# Phospholipid/cholesterol/gamma-HCH transport system permease protein (ZMO1018) in Zymomonas mobilis

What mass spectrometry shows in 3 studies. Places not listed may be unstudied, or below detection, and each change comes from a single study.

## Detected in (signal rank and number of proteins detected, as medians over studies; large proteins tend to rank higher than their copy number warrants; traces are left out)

- cultured cells | rank 1100 of 1700 (1 study)

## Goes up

- cellobiose-adapted growth vs glucose growth [cell pellets of Zymomonas mobilis ZM4 expressing Caulobacter crescentus glycosyl hydrolase GH3]: 1.6× (n=3)
- cellobiose-adapted growth vs glucose growth [extracellular fraction (culture supernatant) of Zymomonas mobilis ZM4 expressing Caulobacter crescentus glycosyl hydrolase GH3]: 1.8× (n=3)
- 0.3 M ethanol vs untreated minimal medium [Zymomonas mobilis ZM4 cultures grown anaerobically]: 1.7× (n=3)
- 0.6 M ethanol vs untreated minimal medium [Zymomonas mobilis ZM4 cultures grown anaerobically]: 1.5× (n=3)

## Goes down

- 0.15 M isobutanol vs untreated minimal medium [Zymomonas mobilis ZM4 cultures grown anaerobically]: 2.6× (n=4)